## Intraflagellar transport protein 81 homolog (Ift81) in Rattus norvegicus

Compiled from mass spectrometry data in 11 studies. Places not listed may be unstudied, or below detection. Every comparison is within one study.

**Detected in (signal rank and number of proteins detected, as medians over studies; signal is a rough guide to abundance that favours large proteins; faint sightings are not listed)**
- spermatids — rank 560 of 4200 (1 study)
- spermatocytes — rank 650 of 4300 (1 study)
- neurointermediate lobe of pituitary — rank 1600 of 7400 (2 studies, 1300 to 1800)
- testis — rank 1400 of 2900 (3 studies, 1400 to 2500)
- cultured neuronal cells — rank 2200 of 6300 (1 study)
- Sertoli cells — rank 2200 of 4400 (1 study)
- lateral septum — rank 2500 of 3800 (1 study)
- heart — rank 3800 of 6700 (1 study)
- INS-1E cells — rank 6600 of 10000 (1 study)

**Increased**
- rat PC12 cells (total cell lysate) | ATG5 knockout vs wild type | 2.4-fold (n=3)

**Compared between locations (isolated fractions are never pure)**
- Rattus norvegicus | testis vs kidney | quantified only in testis (n=4)